# myo1cb – Unconventional myosin-Ic, Danio rerio

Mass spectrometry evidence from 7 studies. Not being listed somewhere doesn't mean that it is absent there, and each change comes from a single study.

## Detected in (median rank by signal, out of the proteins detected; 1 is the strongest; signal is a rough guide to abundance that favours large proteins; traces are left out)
- sperm  no. 480 of 4700 (1 study)
- atrium  no. 650 of 5300 (1 study)
- larva  no. 830 of 6000 (1 study)
- ventricle  no. 830 of 5000 (1 study)
- gastrointestinal tract  no. 510 of 1700 (1 study)
- gut  no. 290 of 480 (1 study)
- PAC2 cells  no. 1200 of 6400 (1 study)
- liver  no. 2400 of 5200 (1 study)